BT_3734 – Oxidoreductase in Bacteroides thetaiotaomicron

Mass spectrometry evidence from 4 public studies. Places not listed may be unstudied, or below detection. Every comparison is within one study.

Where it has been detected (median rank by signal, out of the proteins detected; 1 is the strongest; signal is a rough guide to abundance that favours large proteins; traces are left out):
cultured cells (Bacteroides thetaiotaomicron with Agathobacter rectalis) | rank 420 of 2000 (1 study)
cultured cells | rank 680 of 1900 (4 studies, 480 to 770)

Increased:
BT1221 (G6PDH) deletion vs wild type [whole cells of Bacteroides thetaiotaomicron VPI-5482]: 3.5-fold (n=6)
rokA (glucokinase) deletion vs wild type [whole cells of Bacteroides thetaiotaomicron VPI-5482]: 3-fold (n=5)
rokA deletion in ppGpp0 background vs ppGpp0 alone [whole cells of Bacteroides thetaiotaomicron VPI-5482]: 1.6-fold (n=6)

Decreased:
ppGpp0 in rokA deletion vs rokA deletion alone [whole cells of Bacteroides thetaiotaomicron VPI-5482]: 2.2-fold (n=5)